== Plasminogen activator inhibitor 2, macrophage (Serpinb2) in Mus musculus ==

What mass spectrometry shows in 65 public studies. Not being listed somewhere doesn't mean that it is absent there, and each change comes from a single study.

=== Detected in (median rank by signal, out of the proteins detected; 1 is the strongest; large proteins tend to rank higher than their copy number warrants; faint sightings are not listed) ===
peritoneal macrophages; no. 30 of 6800 (1 study)
peritoneal exudate cells; no. 59 of 4700 (1 study)
pericytes; no. 130 of 5000 (1 study)
peritoneal mast cells; no. 350 of 4700 (1 study)
monocytic MDSCs; no. 230 of 1900 (1 study)
fetal liver HSPCs; no. 390 of 3800 (1 study)
saliva; no. 380 of 2700 (1 study)
mammary tumor cells; no. 380 of 2700 (1 study)
paw skin; no. 690 of 6900 (2 studies, 650 to 730)
ear dermis; no. 480 of 2000 (1 study)
cultured microglia; no. 1000 of 7000 (1 study)
back skin dermis; no. 710 of 1900 (1 study)
fibroblasts; no. 1600 of 7900 (1 study)
muscle stem cells; no. 1800 of 6900 (1 study)
skin; no. 1200 of 2600 (4 studies, 420 to 2400)
blood basophils; no. 1500 of 3700 (1 study)
calvarial osteoblasts; no. 1700 of 4800 (1 study)
trachea; no. 890 of 1300 (1 study)
back skin; no. 1600 of 3600 (1 study)
CLU177 cells; no. 1900 of 4100 (1 study)
forepaw; no. 1800 of 3500 (1 study)
blood myeloid cells; no. 2500 of 6000 (1 study)
small cell lung cancer cells; no. 2600 of 5700 (1 study)
granulosa cells; no. 2100 of 3200 (1 study)
femur; no. 3000 of 6200 (1 study)
lung adenocarcinoma cells; no. 2900 of 5500 (1 study)
embryonic fibroblasts; no. 3400 of 7600 (4 studies, 1300 to 4100)
lung neutrophils; no. 2400 of 3800 (1 study)
cortical astrocytes; no. 3200 of 6500 (1 study)
Hepa 1-6 cells; no. 3500 of 7800 (1 study)
LM3 cells; no. 3200 of 5800 (1 study)
stomach; no. 3700 of 7700 (3 studies, 3000 to 4900)
pelvis; no. 3400 of 6100 (1 study)
microglia; no. 3500 of 6000 (1 study)
primary myoblasts; no. 3300 of 5000 (2 studies, 2800 to 3800)
forearm bone; no. 3700 of 6400 (1 study)
NIH-3T3 cells; no. 3900 of 6800 (1 study)
heart; no. 3600 of 5900 (1 study)
tenocytes; no. 3800 of 6200 (1 study)
C2C12 cells; no. 4100 of 7200 (1 study)
lung fibroblasts; no. 4200 of 7100 (1 study)
spleen; no. 4500 of 7400 (4 studies, 4100 to 5600)
diaphragm; no. 4200 of 6100 (1 study)
lung; no. 4700 of 7400 (2 studies, 2800 to 6700)
thymus; no. 5000 of 7900 (2 studies, 4900 to 5100)
bone marrow; no. 5100 of 7600 (2 studies, 4200 to 6100)

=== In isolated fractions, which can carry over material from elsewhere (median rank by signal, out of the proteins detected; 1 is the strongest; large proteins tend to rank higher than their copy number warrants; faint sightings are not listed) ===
keratinocytes, culture medium; no. 9 of 330 (1 study)

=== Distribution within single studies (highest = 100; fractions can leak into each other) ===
cultured microglia 100, BV-2 cells 1
paw skin 100

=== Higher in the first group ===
cytoplasmic fraction of bone marrow cells from INR leukemic mice co-cultured with bone marrow endothelial cells | Compound 27 Elovl1 inhibitor (5 days) vs vehicle | 3.2× (n=3)
membrane fraction of bone marrow cells from INR leukemic mice co-cultured with bone marrow endothelial cells | Compound 27 Elovl1 inhibitor (7 days) vs vehicle | 1.7× (n=3)
bone marrow-derived macrophages from mice | LPS (48 h) vs untreated, wild type | 10× (n=3)
C2C12 mouse myotubes | T-cadherin siRNA vs control siRNA | 2.7× (n=4)
mouse EPP2 pancreatic cancer cells with doxycycline-induced Cas9 | Elp3 knockout vs control, both DMSO | 2.4× (n=5)
mouse EPP2 pancreatic cancer cells with doxycycline-induced Cas9 | Ctu1 knockout vs control, both with 50 nM rapamycin | 2.6× (n=5)
mouse EPP2 pancreatic cancer cells with doxycycline-induced Cas9 | Elp3 knockout vs control, both with 50 nM rapamycin | 3.4× (n=5)
mouse EPP2 pancreatic cancer cells with doxycycline-induced Cas9 | 50 nM rapamycin (40 h) vs DMSO in Ctu1 knockout cells | 2.6× (n=5)
mouse EPP2 pancreatic cancer cells with doxycycline-induced Cas9 | 50 nM rapamycin (40 h) vs DMSO in Elp3 knockout cells | 2.4× (n=5)
mouse Hepa1-6 hepatoma cells | 6-AN/Cys@ZIF-8 (24 h) vs untreated | 2.4× (n=4)
immortalized bone-marrow-derived macrophages from mice | Pam3CSK4 priming then transfected Kdo2-lipid A vs untreated | quantified only in Primed + Kdo2 (n=3)
quiescent primary lung fibroblasts from mice, grown to confluence in culture | 450 mOsm/l medium vs 350 mOsm/l control, both at 37 °C | 1.3× (n=2)
purified monocytic myeloid-derived suppressor cells differentiated ex vivo from bone marrow of C57BL/6 mice vs ex vivo differentiated bone marrow-derived myeloid cells of C57BL/6 mice cultured in B16F0-MCSF conditioned medium | monocytic MDSC vs TAM | 7.3× (n=3)
right ventricle of mice | Pkp2 conditional knockout vs control | 1.3× (n=5)
sciatic nerve of 4-week-old female mice | spared nerve injury vs sham surgery, 14 days after | quantified only in female 4w SNI d14 (n=5)
sciatic nerve of 4-week-old male mice | spared nerve injury vs sham surgery, 7 days after | 2.1× (n=6)
back skin of adult mice | imiquimod with vehicle gel vs vehicle gel only | 1.9× (n=6)
spleen of C57BL/6J mice | 4 weeks vs 1 week of age | 3.7× (n=10)

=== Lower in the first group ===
cultured dorsal root ganglion explants of adult wild-type mice | oxaliplatin (50 uM, 48 h) vs vehicle | quantified only in Vehicle (n=4)
cultured dorsal root ganglion explants of adult wild-type mice | oxaliplatin (25 uM, 48 h) vs vehicle | quantified only in Vehicle (n=4)
mouse embryonic fibroblasts and early iPSC colonies during reprogramming with Yamanaka factors | day 3 vs day 0 of reprogramming, wild-type | 2.8× (n=3)
mouse embryonic fibroblasts and early iPSC colonies during reprogramming with Yamanaka factors | day 3 vs day 0 of reprogramming, CYLD-deficient | 2.3× (n=3)

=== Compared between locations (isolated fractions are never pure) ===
extracellular vesicles from mouse 4T1 breast cancer cells | MoVes vs small EVs | 9.3× higher (n=3)
extracellular vesicles from mouse 4T1 breast cancer cells | MoVes vs large EVs | 3.2× higher (n=3)
Mus musculus | cTECs vs mTECs | 3.2× lower (n=3)
Mus musculus | sorted mast cells vs total peritoneal exudate cells | 3.3× lower (n=6)

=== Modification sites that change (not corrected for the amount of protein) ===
Y66 phosphotyrosine (P12388): mouse NMuMG mammary epithelial cells stably expressing the indicated construct | Fgfr2 lacking exon 18 vs full-length Fgfr2 | quantified only in Fgfr2-dE18 (n=3)
Y90 phosphotyrosine (P12388): mouse NMuMG mammary epithelial cells stably expressing the indicated construct | Fgfr2 lacking exon 18 vs full-length Fgfr2 | quantified only in Fgfr2-dE18 (n=3)